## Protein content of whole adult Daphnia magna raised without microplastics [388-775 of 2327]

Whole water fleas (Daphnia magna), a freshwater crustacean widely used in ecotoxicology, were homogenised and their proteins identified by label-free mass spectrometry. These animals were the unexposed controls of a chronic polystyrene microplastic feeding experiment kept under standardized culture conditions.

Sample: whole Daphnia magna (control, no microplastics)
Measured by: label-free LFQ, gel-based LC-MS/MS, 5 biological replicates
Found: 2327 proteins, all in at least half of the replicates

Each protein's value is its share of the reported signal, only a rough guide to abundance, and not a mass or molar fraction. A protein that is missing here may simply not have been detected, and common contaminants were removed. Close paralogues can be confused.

Isocitrate dehydrogenase (APZ42_033593); 280 ppm
Calmodulin (A0A0P6CKK9); 280 ppm
Glucosamine-6-phosphate isomerase (APZ42_024008); 280 ppm
Trifunctional enzyme subunit beta, mitochondrial (A0A164PM21); 280 ppm
Uncharacterized protein (A0A0P6E0U4); 270 ppm
Putative 60S acidic ribosomal protein P2 (APZ42_023860); 270 ppm
Vitellogenin fused with superoxide dismutase (APZ42_034042); 270 ppm
Tyrosine--tRNA ligase (A0A0P5GAD4); 270 ppm
Isoleucyl-tRNA synthetase (APZ42_030838); 270 ppm
EOG090X0JXG (EOG090X0JXG); 270 ppm
Phytanoyl-CoA dioxygenase (APZ42_020050); 270 ppm
Ubiquitin-40S ribosomal protein S27a (APZ42_005620); 270 ppm
Acyl-coenzyme A oxidase (A0A0P6E237); 270 ppm
Mitotic apparatus protein p62 (A0A0P6GH38); 270 ppm
ATP-dependent 6-phosphofructokinase (A0A0P4ZZ84); 270 ppm
40S ribosomal protein S24 (APZ42_023159); 270 ppm
Uncharacterized protein (APZ42_015930); 270 ppm
Putative Chondroitin proteoglycan-2 (APZ42_021347); 260 ppm
Protein LSM14 B (APZ42_027184); 260 ppm
Ferritin (A0A0P4WMP7); 260 ppm
Sushi domain-containing protein (APZ42_027034); 260 ppm
Troponin C (APZ42_030247); 260 ppm
Importin subunit beta (APZ42_028384); 260 ppm
Eukaryotic translation initiation factor 3 subunit A (APZ42_032404); 260 ppm
60S ribosomal protein L24 (APZ42_026920); 260 ppm
Aminopeptidase W07G4.4 (APZ42_013202); 260 ppm
Long-chain fatty acid transport protein (A0A0P6CXM8); 260 ppm
Ras GTPase-activating protein-binding protein (APZ42_020913); 260 ppm
Dihydrolipoyl dehydrogenase (APZ42_022926); 250 ppm
GLOBIN domain-containing protein (APZ42_024847); 250 ppm
Uncharacterized protein (A0A0P4WQY2); 250 ppm
Aminopeptidase (A0A0P5MX61); 250 ppm
Nesprin-1 (APZ42_018312); 250 ppm
HEAT shock protein 75 kDa (APZ42_031761); 250 ppm
Coatomer subunit beta (EOG090X01FO); 250 ppm
ATP synthase subunit delta, mitochondrial (A0A0P5WEB5); 250 ppm
60S ribosomal protein L17 (APZ42_015976); 250 ppm
Luciferin 4-monooxygenase (APZ42_011966); 250 ppm
GMP reductase (OUZ56_019775); 250 ppm
G domain-containing protein (A0A0P5QA89); 250 ppm
Carboxypeptidase B (A0A0P5P8C3); 250 ppm
Calnexin (APZ42_028157); 250 ppm
Aldo-keto reductase (APZ42_018563); 250 ppm
Metalloendopeptidase (APZ42_016540); 250 ppm
Aspartate--tRNA ligase, cytoplasmic (A0A0P6E3P8); 250 ppm
Hemocyte protein-glutamine gamma-glutamyltransferase (A0A0P5CTZ7); 250 ppm, seen in 4 of 5
Calponin (A0A0P5HVC0); 240 ppm
SAM_Exu domain-containing protein (APZ42_025428); 240 ppm
Peroxiredoxin 1 (APZ42_017097); 240 ppm
Eukaryotic translation initiation factor 2 subunit (APZ42_033695); 240 ppm
Transgelin (A0A0P5FQV6); 240 ppm
Pyruvate dehydrogenase E1 component subunit alpha (APZ42_016439); 240 ppm
ATP-dependent RNA Helicase me31b (APZ42_012906); 240 ppm
Microtubule-associated 1B-like protein (A0A0P5USX1); 240 ppm
PDZ and LIM domain protein (APZ42_016297); 240 ppm
Protein kinase domain-containing protein (APZ42_032062); 240 ppm
Superoxide dismutase (APZ42_027185); 240 ppm
Uricase (APZ42_011578); 240 ppm
Eukaryotic translation initiation factor 3 subunit L (EOG090X0665); 240 ppm
Lamin-A (A0A0P4Z4F5); 240 ppm
Translational activator GCN1 (APZ42_034122); 230 ppm
Histone H1.0-like protein (APZ42_024508); 230 ppm
S-adenosylmethionine synthase (APZ42_018609); 230 ppm
6-phosphogluconate dehydrogenase, decarboxylating (A0A0P5KTT4); 230 ppm
Trypsin serine protease (A0A0N8C5K3); 230 ppm
Aconitate hydratase, mitochondrial (APZ42_025174); 230 ppm
Obg-like ATPase 1 (APZ42_011330); 230 ppm
Serine--pyruvate aminotransferase (APZ42_013122); 230 ppm
Chorion peroxidase (A0A0P5NXR9); 230 ppm
Putative Transmembrane protein 214 (APZ42_022145); 230 ppm
Putative Heterogeneous nuclear ribonucleoprotein U protein 1 (APZ42_027116); 230 ppm
Paramyosin (APZ42_029565); 230 ppm
Tubulin beta chain (A0A0P6G935); 230 ppm
Coatomer subunit beta (APZ42_015039); 220 ppm
Chorion peroxidase (A0A0P5XNV7); 220 ppm
EOG090X0CQA (EOG090X0CQA); 220 ppm
Sodium/potassium-transporting ATPase subunit alpha (APZ42_022611); 220 ppm
Myosin heavy chain 95F (APZ42_033654); 220 ppm
NADH dehydrogenase [ubiquinone] 1 beta subcomplex subunit (A0A0P5TBS5); 220 ppm
Walrus (APZ42_029559); 220 ppm
Band 4.1 protein 2 (A0A0P4Y5K1); 220 ppm
Alpha-amylase (APZ42_021009); 220 ppm
V-type proton ATPase subunit H (APZ42_019435); 220 ppm
NADH dehydrogenase [ubiquinone] flavoprotein 1, mitochondrial (A0A0N8AK13); 220 ppm
DOMON domain-containing protein (APZ42_022407); 220 ppm
Glucosamine--fructose-6-phosphate aminotransferase 2 (APZ42_016291); 220 ppm
Serine/threonine-protein phosphatase (APZ42_022851); 220 ppm
Cyanophycinase (APZ42_024812); 220 ppm
L(2)01289 long form (APZ42_034433); 220 ppm
Sulfotransferase family cytosolic 1B member (APZ42_017189); 210 ppm
H/ACA ribonucleoprotein complex subunit (APZ42_013033); 210 ppm
Putative Small proline-rich protein 3 (APZ42_011198); 210 ppm
Carboxypeptidase B (A0A0P5K3J6); 210 ppm
Fascin (APZ42_028239); 210 ppm
Microtubule-associated protein Jupiter (APZ42_031874); 210 ppm
Cuticle protein (APZ42_034404); 210 ppm
Isovaleryl-CoA dehydrogenase, mitochondrial (APZ42_018348); 210 ppm
Cystathionine gamma-lyase (APZ42_030945); 210 ppm
40S ribosomal protein S20 (A0A0P5D621); 210 ppm, seen in 3 of 5
High mobility group protein DSP1 (APZ42_032631); 210 ppm
GTP-binding protein SAR1a (A0A0P5FMS0); 210 ppm
Uncharacterized protein (A0A0P5TY54); 210 ppm
Kinase c delta type (APZ42_016098); 210 ppm
ATP synthase subunit d, mitochondrial (A0A0P5QZP9); 210 ppm
Cathepsin B (A0A164YCU1); 210 ppm
CUB domain-containing protein (APZ42_019993); 210 ppm
Putative Serine threonine-protein kinase (A0A0P5SDB4); 210 ppm
Ankyrin repeat and SOCS box protein 3 (APZ42_032336); 210 ppm
Phosphoenolpyruvate carboxykinase (APZ42_031427); 210 ppm
Microsomal triglyceride transfer protein large subunit (APZ42_032293); 210 ppm
5'-nucleotidase (APZ42_022612); 200 ppm
Putative Ovochymase-2 (APZ42_018875); 200 ppm
Calumenin-B (APZ42_022853); 200 ppm
Aldo-keto reductase (A0A0P6D0W4); 200 ppm
Peroxisome proliferator-activated receptor gamma coactivator-related protein (A0A0P5FJK0); 200 ppm
Pre-mRNA-processing factor (A0A0P5H5H0); 200 ppm
Xaa-Pro aminopeptidase (A0A0P5JZH2); 200 ppm
Serine/threonine-protein phosphatase (APZ42_019724); 200 ppm
Double oxidase: two peroxidase domains (A0A0P6AFH5); 200 ppm
Serine protease (A0A0P5YZR0); 200 ppm
CDGSH iron-sulfur domain-containing protein 1 (APZ42_017800); 200 ppm
UMP-CMP kinase (A0A0P5GDS1); 200 ppm
Superoxide dismutase (W8E114); 200 ppm
Lectin, mannose-binding, 1 (APZ42_011577); 200 ppm
Myosin-2 essential light chain (APZ42_022783); 200 ppm
Protein transport protein SEC23 (A0A0P5E762); 200 ppm
Complex1_49kDa domain-containing protein (APZ42_032268); 190 ppm
Small glutamine-rich tetratricopeptide repeat-containing protein alpha (A0A0P5G8Y8); 190 ppm
DE-cadherin (APZ42_018830); 190 ppm
Flightin (APZ42_015073); 190 ppm
Succinate-semialdehyde dehydrogenase (APZ42_024153); 190 ppm
Pre-mRNA-processing factor (APZ42_032134); 190 ppm
T-complex protein 1 subunit alpha (EOG090X033I); 190 ppm
3-hydroxyisobutyrate dehydrogenase (A0A0P5T8P1); 190 ppm
Chromosome 7 scaf14703 (A0A0P5YL97); 190 ppm
Cuticular protein (APZ42_029418); 190 ppm
40S ribosomal protein S5 (A0A0P6E785); 190 ppm
40S ribosomal protein S28 (APZ42_015452); 190 ppm
Glutathione S-transferase S1 (APZ42_019997); 190 ppm
40S ribosomal protein S29 (APZ42_014474); 190 ppm
Ras-related protein Rab-11A (APZ42_012229); 190 ppm
Fascilin 2-like protein (APZ42_030650); 190 ppm
Dipeptidyl peptidase 3 (A0A0P6G3B9); 190 ppm
ATP-binding cassette sub-family E member 1 (APZ42_020212); 190 ppm
Beta-klotho (APZ42_015376); 190 ppm
Proteasome subunit alpha type (APZ42_022784); 190 ppm
Thioredoxin-related transmembrane protein 1 (APZ42_013804); 190 ppm
Glutathione synthetase (APZ42_019059); 190 ppm
Bifunctional 3-phosphoadenosine 5-phosphosulfate synthase (APZ42_028520); 190 ppm
TEP1 protein (APZ42_025536); 190 ppm
Leucine-rich PPR motif-containing protein, mitochondrial (A0A0P5NHB8); 190 ppm
Myc box-dependent-interacting protein (A0A0P4ZNJ3); 190 ppm
10 kDa heat shock protein, mitochondrial (APZ42_034296); 180 ppm
Programmed cell death 6-interacting protein (A0A0N8A152); 180 ppm
60S ribosomal protein L27a (A0A0P5AHU2); 180 ppm
Glycine--tRNA ligase (A0A0P6H414); 180 ppm
ATP-dependent RNA Helicase Pl10 (APZ42_016485); 180 ppm
Ras-related protein Rab-6A (APZ42_017265); 180 ppm
ATPase inhibitor, mitochondrial (APZ42_027414); 180 ppm
THO complex subunit (APZ42_028690); 180 ppm
EOG090X0AUC (EOG090X0AUC); 180 ppm
NADH dehydrogenase [ubiquinone] iron-sulfur protein 3, mitochondrial (EOG090X0BXY); 180 ppm
Glycine N-methyltransferase (APZ42_022182); 180 ppm
Eukaryotic translation initiation factor 3 subunit K (A0A0P6J0M9); 180 ppm
Niemann-Pick type C-2d (A0A0P5E320); 180 ppm
Cytochrome c oxidase subunit 3 (COX3); 180 ppm
Glutathione peroxidase (A0A0P4X497); 180 ppm
Leucine--tRNA ligase, cytoplasmic (APZ42_033468); 180 ppm
Alpha-amylase (A0A0P5JU80); 180 ppm
40S ribosomal protein S15 (A0A0P5FTS1); 180 ppm
GTP:AMP phosphotransferase, mitochondrial (APZ42_024905); 180 ppm
Isocitrate dehydrogenase (APZ42_020445); 180 ppm
AP complex subunit beta (A0A0P5RYG8); 180 ppm
Sulfotransferase sult (A0A0N8CAE5); 180 ppm
Homogentisate 1,2-dioxygenase (APZ42_025851); 180 ppm
NADH dehydrogenase [ubiquinone] 1 alpha subcomplex subunit 10, mitochondrial (A0A0P6E720); 180 ppm
Eukaryotic translation initiation factor 3 subunit E (EOG090X0491); 180 ppm
Glutathione S-transferase mu3 isoform c (A0A482DPB5); 180 ppm
Chloride intracellular channel exc-4 (APZ42_029277); 180 ppm
Coatomer subunit gamma (APZ42_033467); 180 ppm
Long-chain-fatty-acid--CoA ligase ACSBG1 (OUZ56_006328); 180 ppm
NADH dehydrogenase 1 alpha subcomplex subunit (APZ42_023673); 180 ppm
DNA topoisomerase 2 (APZ42_016347); 180 ppm
Cytochrome c-2 (APZ42_013204); 180 ppm
DOMON domain-containing protein (APZ42_016314); 180 ppm
Dihydropyrimidinase-related protein (APZ42_033818); 180 ppm
Adipocyte plasma membrane-associated protein (APZ42_012083); 180 ppm
Propionyl-CoA carboxylase beta chain, mitochondrial (APZ42_024491); 180 ppm
Glutamate--cysteine ligase catalytic subunit (APZ42_028324); 170 ppm
Calcium-binding protein (APZ42_011070); 170 ppm
Lambda-crystallin (APZ42_028940); 170 ppm
UDP-glucose:glycoprotein glucosyltransferase (A0A0P5S5H5); 170 ppm
Zinc-dependent alcohol dehydrogenase (A0A0P6E057); 170 ppm
Peroxiredoxin 1 (APZ42_031041); 170 ppm
GTP-binding nuclear protein (A0A0P5N6W6); 170 ppm
Sidoreflexin (A0A0N7ZEH6); 170 ppm
60S acidic ribosomal protein P1 (A0A0P4WRV9); 170 ppm
DnaJ subfamily A member (A0A0P5ERZ3); 170 ppm
Proteasome subunit beta (APZ42_026380); 170 ppm
Putative Allantoicase (APZ42_014108); 170 ppm
Phosphoacetylglucosamine mutase (A0A0P4ZCJ5); 170 ppm
Myophilin (APZ42_027908); 170 ppm
Jmjc domain-containing histone demethylation protein (A0A0N8D3G4); 170 ppm
Glutathione S-transferase (APZ42_019994); 170 ppm
Elongation factor Tu (APZ42_020784); 170 ppm
Angiotensin-converting enzyme (APZ42_012971); 170 ppm
Di-domain hemoglobin (APZ42_022506); 170 ppm
Prolyl 4-hydroxylase subunit alpha-1 (A0A0N8B682); 170 ppm
Vitellogenin-1 (A0A0P5PZA0); 170 ppm
Calcium/calmodulin-dependent protein kinase kinase (APZ42_016150); 170 ppm
3-hydroxyacyl-CoA dehydrogenase type-2 (A0A0P5CPW0); 170 ppm
Chorion peroxidase (A0A0P6EZ54); 160 ppm
Double oxidase: two peroxidase domains (APZ42_019639); 160 ppm
Putative Stress-induced-phosphoprotein 1 (APZ42_019058); 160 ppm
Lysosomal aspartic Protease (APZ42_028673); 160 ppm
Cytochrome c oxidase subunit (APZ42_014337); 160 ppm
UV excision repair protein RAD23 B (A0A0N8A131); 160 ppm
ATP-dependent RNA Helicase DDX17 (APZ42_024300); 160 ppm
AP-2 complex subunit alpha (APZ42_015608); 160 ppm
Calcyphosin protein (APZ42_017644); 160 ppm
Alpha-aminoadipic semialdehyde dehydrogenase (A0A164RTP3); 160 ppm
Apoptosis-inducing factor 1, mitochondrial (A0A0P5G2I0); 160 ppm
alpha-glucosidase (APZ42_021387); 160 ppm
Hsc70-interacting protein (A0A0P6FLE8); 160 ppm
Alpha-amylase (APZ42_021011); 160 ppm
Membrane glycoprotein lig-1 (APZ42_021636); 160 ppm
Chorion peroxidase (A0A0P5MHS9); 160 ppm
Uncharacterized protein (APZ42_021013); 160 ppm
40S ribosomal protein S21 (A0A0P5DEQ3); 160 ppm
glutathione transferase (APZ42_022447); 160 ppm
Flightin-like protein (APZ42_015082); 160 ppm
Glutathione S-transferase sigma (A0A2H4FL38); 160 ppm
Methylcrotonoyl-CoA carboxylase subunit alpha, mitochondrial (APZ42_019229); 150 ppm
26S proteasome non-ATPase regulatory subunit (EOG090X05V9); 150 ppm
Apolipophorins (APZ42_012836); 150 ppm
Glycogen [starch] synthase (A0A0P5A2E5); 150 ppm
Thioredoxin domain-containing protein (A0A0P6E4V3); 150 ppm
Prolyl endopeptidase (A0A0P5R4E7); 150 ppm
Enoyl-CoA hydratase, mitochondrial (A0A0N8BWV2); 150 ppm
Calcium-binding mitochondrial carrier protein Aralar1 (A0A0P5I1T8); 150 ppm
Sex lethal (APZ42_031015); 150 ppm
Lipocln_cytosolic_FA-bd_dom domain-containing protein (APZ42_016906); 150 ppm
Acyl carrier protein (APZ42_016748); 150 ppm
Ornithine aminotransferase (APZ42_011795); 150 ppm
V-type proton ATPase subunit C (APZ42_029278); 150 ppm
1,4-alpha-glucan-branching enzyme (APZ42_027331); 150 ppm
Juvenile hormone-inducible protein (A0A0N8CCV7); 150 ppm
Lysine--tRNA ligase (A0A0P5HZL3); 150 ppm
Carboxypeptidase d (APZ42_012417); 150 ppm
Failed axon connections (APZ42_030947); 150 ppm
Clip-domain serine protease (A0A0P5YUC4); 150 ppm
B-cell receptor-associated protein 29 (APZ42_018985); 150 ppm
C-type lectin ctl-galactose binding (A0A0P5J946); 150 ppm
Proteasome subunit beta (APZ42_013012); 150 ppm
Clustered mitochondria protein homolog (APZ42_011796); 150 ppm
Putative Endocuticle structural glycoprotein SgAbd-1 (APZ42_029388); 150 ppm
Histone H3 (APZ42_023928); 150 ppm
Transcription factor BTF3 (A0A0P5KYI9); 150 ppm
Uncharacterized protein (APZ42_031745); 140 ppm
Translocating chain-associated membrane protein (APZ42_018185); 140 ppm
Vesicle-associated membrane protein-associated protein A (APZ42_032859); 140 ppm
Proteasome subunit alpha type (OUZ56_008179); 140 ppm
Rho GDP-dissociation inhibitor 3 (EOG090X0EJY); 140 ppm
Protein kinase domain-containing protein (APZ42_016106); 140 ppm
Transport protein Sec31A (A0A0P4XZT6); 140 ppm
Neuronal cell adhesion molecule (A0A0P6FV98); 140 ppm
Long-chain-fatty-acid--CoA ligase (A0A0N8E1W5); 140 ppm
Eukaryotic translation initiation factor 3 subunit I (APZ42_022928); 140 ppm
60S ribosomal protein L32 (APZ42_030647); 140 ppm
Hsp90 co-chaperone Cdc37 (APZ42_023326); 140 ppm
Serine hydroxymethyltransferase (APZ42_013661); 140 ppm
Protein CASC3 (APZ42_016309); 140 ppm
Multifunctional fusion protein (APZ42_025987); 140 ppm
Phospholipase B-like (A0A0P5GTM8); 140 ppm
Acyl-CoA dehydrogenase family member 9, mitochondrial (APZ42_026849); 140 ppm
S-methyl-5-thioadenosine phosphorylase (A0A0P6F9B7); 140 ppm
Inactive dipeptidyl peptidase 10 (APZ42_024054); 140 ppm
Basement membrane-specific heparan sulfate proteoglycan core protein (APZ42_016204); 140 ppm
Eukaryotic translation initiation factor 3 subunit F (APZ42_016582); 140 ppm
Lysosome-associated membrane glycoprotein (A0A0P5KXU5); 140 ppm
Programmed cell death protein 4 (APZ42_017263); 140 ppm
26S Protease regulatory subunit 10B (APZ42_034375); 140 ppm
Myosin regulatory light chain (APZ42_025392); 140 ppm
Aldehyde dehydrogenase family 8 member A1 (APZ42_012231); 140 ppm
Chitinase 3 (APZ42_019604); 140 ppm
Cuticular protein (A0A0P5GHN5); 140 ppm
Laminin subunit beta-2 (A0A0P5GZE2); 140 ppm
Actin-related protein (APZ42_011508); 140 ppm
Caspase-8 (APZ42_011719); 140 ppm
Short-chain dehydrogenase/reductase family 16C (A0A0P5I771); 140 ppm
Putative Secreted protein (APZ42_021637); 140 ppm
Cystatin-like protein (APZ42_026670); 140 ppm
Ras-related protein Rab-18 (APZ42_031203); 140 ppm
LRRCT domain-containing protein (APZ42_018067); 140 ppm
CTP synthase (EOG090X04HX); 140 ppm
Phosphotransferase (A0A0P5FAB4); 130 ppm
Succinyl-CoA:3-ketoacid-coenzyme A transferase (APZ42_029080); 130 ppm
Delta(24)-sterol reductase (APZ42_031794); 130 ppm
Basic leucine zipper and W2 domain-containing protein 1-A (A0A0P5CFX4); 130 ppm
UTP--glucose-1-phosphate uridylyltransferase (APZ42_010943); 130 ppm
Thioredoxin reductase 2, mitochondrial (APZ42_019516); 130 ppm
NADH-cytochrome b5 reductase 1 (APZ42_033197); 130 ppm
26S protease regulatory subunit 6A (A0A0P5D9G6); 130 ppm
Beta-mannosidase (APZ42_022513); 130 ppm
Uncharacterized protein (A0A0P6EE48); 130 ppm
60S ribosomal protein L26 (APZ42_022725); 130 ppm
Uncharacterized protein (A0A0P5ZQH7); 130 ppm
26S Protease regulatory subunit (APZ42_028069); 130 ppm
Glutathione S-transferase A4 (APZ42_020015); 130 ppm
V-type proton ATPase subunit (APZ42_013391); 130 ppm
Methylmalonyl-CoA mutase, mitochondrial (A0A0P5BHH0); 130 ppm
Dehydrogenase/reductase SDR family member on chromosome X (A0A0P5KCF4); 130 ppm
Translocon-associated protein subunit alpha (A0A0N8B6G7); 130 ppm
Hydroxyacylglutathione hydrolase, mitochondrial (A0A0P5JSK2); 130 ppm
Putative RNA-binding protein 2 (APZ42_015740); 130 ppm
Cathepsin F (A0A0N8DWV5); 130 ppm
N-myc downstream regulated (APZ42_015222); 130 ppm
Acyl-CoA dehydrogenase family member 9, mitochondrial (APZ42_024656); 130 ppm
Dihydrolipoyllysine-residue succinyltransferase component of 2-oxoglutarate dehydrogenase complex (APZ42_011457); 130 ppm
Uncharacterized protein (APZ42_033062); 130 ppm
Calpain-3 (APZ42_023705); 130 ppm
GDP-mannose 4,6 dehydratase (A0A0P4XZ90); 130 ppm
F-actin-capping protein subunit alpha (EOG090X08VX); 130 ppm
Maltase A6 (APZ42_024906); 130 ppm
Branched-chain-amino-acid aminotransferase (APZ42_021586); 130 ppm
CCDC66 domain-containing protein (APZ42_033657); 130 ppm
Glutamine gamma-glutamyltransferase Z (APZ42_026889); 130 ppm
Casein kinase II subunit alpha (A0A0P6IJG4); 130 ppm
Phosphoenolpyruvate synthase (A0A0P5PC38); 130 ppm
EOG090X0289 (EOG090X0289); 130 ppm
Clip-domain serine protease (A0A0P5YEQ7); 130 ppm
Xaa-Pro dipeptidase (A0A0P6FQ98); 130 ppm
Aldehyde oxidase (APZ42_020438); 130 ppm
Galectin (APZ42_023535); 130 ppm
Carboxylic ester hydrolase (APZ42_028518); 130 ppm
Eukaryotic peptide chain release factor GTP-binding subunit ERF3A (APZ42_021169); 120 ppm
Methionine--tRNA ligase, cytoplasmic (A0A0P5BKD8); 120 ppm
Acyl-protein thioesterase (APZ42_020403); 120 ppm
Proteasome subunit alpha type (APZ42_015341); 120 ppm
Uroporphyrinogen decarboxylase (A0A0P5DY24); 120 ppm
Eukaryotic initiation factor 4A-II (A0A0P6BGL6); 120 ppm
Chitinase 5 (A0A0P5EPK0); 120 ppm
Lysosomal alpha-glucosidase protein (A0A0P5BNP6); 120 ppm
Aldo-keto reductase family 1 member B15 (A0A0P5J7B2); 120 ppm
Uncharacterized protein (APZ42_021088); 120 ppm
Uncharacterized protein (APZ42_014913); 120 ppm
Dihydropyrimidine dehydrogenase (APZ42_023434); 120 ppm
Nervana 3 (APZ42_017864); 120 ppm
Lethal (2) 35Di (APZ42_032509); 120 ppm
26S Protease regulatory subunit 6B (APZ42_030508); 120 ppm
Putative Microtubule-associated protein RP/EB family member (A0A0P5A0W8); 120 ppm
Glutathione S-transferase Mu 3 (APZ42_011714); 120 ppm
Epoxide hydrolase (A0A0P5IQR9); 120 ppm
Nadp-dependent leukotriene b4 (OUZ56_001607); 120 ppm
EH domain-containing protein 2 (APZ42_021682); 120 ppm
2-hydroxyacyl-CoA lyase (A0A0N8DXQ9); 120 ppm
Eukaryotic translation initiation factor 2 subunit 1 (APZ42_024644); 120 ppm
Proteasome subunit alpha type (EOG090X09LQ); 120 ppm
Ribonucloprotein (APZ42_028034); 120 ppm, seen in 4 of 5
Glucosidase 2 subunit beta (A0A0P4WUM2); 120 ppm
CAD protein (APZ42_014909); 120 ppm
Dolichyl-diphosphooligosaccharide--protein glycosyltransferase subunit STT3A (APZ42_015494); 120 ppm
Proteasome subunit beta type-1 (APZ42_028630); 120 ppm
Proteasome subunit beta (APZ42_025595); 120 ppm
Proteasome endopeptidase complex (EOG090X0C09); 120 ppm
NipSnap (OUZ56_002937); 120 ppm
Niemann-Pick C1 protein (A0A0P6H075); 120 ppm
Flavin reductase (NADPH) (APZ42_018395); 120 ppm
Congested trachea protein (APZ42_020836); 120 ppm
Receptor expression-enhancing protein (APZ42_004446); 120 ppm
Pyrroline-5-carboxylate reductase (APZ42_016440); 120 ppm
Hemocyte protein-glutamine gamma-glutamyltransferase (A0A0P6E7K8); 120 ppm, seen in 3 of 5
Electron transfer flavoprotein-ubiquinone oxidoreductase (A0A0P5HLH0); 120 ppm
PDZ and LIM domain protein 3 (APZ42_032337); 120 ppm
Counting factor associated protein D (A0A0P5UBF4); 110 ppm
26S proteasome non-ATPase regulatory subunit (APZ42_031728); 110 ppm
V-type proton ATPase subunit a (OUZ56_007118); 110 ppm
EOG090X0L97 (EOG090X0L97); 110 ppm
Acetyl-CoA acetyltransferase, cytosolic (APZ42_012378); 110 ppm
26S proteasome non-ATPase regulatory subunit (A0A0P6DB96); 110 ppm
Chitin-binding type-2 domain-containing protein (APZ42_017128); 110 ppm
Small nuclear ribonucleoprotein Sm D3 (EOG090X0NFO); 110 ppm
V-type proton ATPase subunit G (APZ42_024778); 110 ppm
Pupal cuticle protein (A0A0P5CDS0); 110 ppm, seen in 4 of 5
Saccharopine dehydrogenase oxidoreductase (APZ42_027246); 110 ppm
ATP synthase subunit e, mitochondrial (APZ42_018744); 110 ppm
Insulin growth factor 2 mRNA-binding protein 3 (A0A0P6H5I7); 110 ppm
Kinesin-like protein (APZ42_015454); 110 ppm